# Gallus gallus chPKCI (Protein kinase C inhibitor)

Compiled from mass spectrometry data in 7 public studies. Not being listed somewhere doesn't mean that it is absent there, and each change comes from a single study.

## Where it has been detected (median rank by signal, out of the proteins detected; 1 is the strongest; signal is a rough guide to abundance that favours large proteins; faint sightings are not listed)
- breast muscle — rank 340 of 1300 (1 study)
- liver — rank 340 of 1200 (1 study)
- DT40 cells — rank 930 of 6100 (1 study)
- chondrogenic micromass culture — rank 940 of 5900 (1 study)
- skeletal muscle — rank 600 of 1000 (1 study)
- bursa of Fabricius (Gallus gallus with Reticuloendotheliosis virus) — rank 1500 of 5600 (1 study)
- midbrain — rank 3800 of 5800 (1 study)

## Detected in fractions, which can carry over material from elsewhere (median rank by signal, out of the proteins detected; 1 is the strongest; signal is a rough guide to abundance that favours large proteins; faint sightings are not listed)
- pectoralis major muscle, sarcoplasmic reticulum — rank 190 of 1700 (1 study)

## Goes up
- day 15 vs day 1 of chondrogenic culture — chondrogenic micromass cultures from chicken embryonic limb bud chondroprogenitor cells — 1.9× (n=3)
- day 6 vs day 1 of chondrogenic culture — chondrogenic micromass cultures from chicken embryonic limb bud chondroprogenitor cells — 1.9× (n=3)